Title: Arabidopsis thaliana TRAPPC3 (Trafficking protein particle complex subunit)

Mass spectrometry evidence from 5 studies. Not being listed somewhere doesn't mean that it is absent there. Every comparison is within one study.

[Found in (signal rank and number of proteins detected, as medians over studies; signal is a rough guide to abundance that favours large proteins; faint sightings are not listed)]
* seed  #2600 of 7800 (1 study)
* mature pollen  #2500 of 3700 (1 study)
* shoot  #2500 of 3700 (1 study)

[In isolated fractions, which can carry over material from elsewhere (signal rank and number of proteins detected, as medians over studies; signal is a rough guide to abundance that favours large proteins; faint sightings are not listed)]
* seed, monosomes  #1100 of 6300 (1 study)
* seed, polysomes  #1100 of 5300 (1 study)
* cell suspension culture, soluble fraction  #1600 of 6000 (1 study)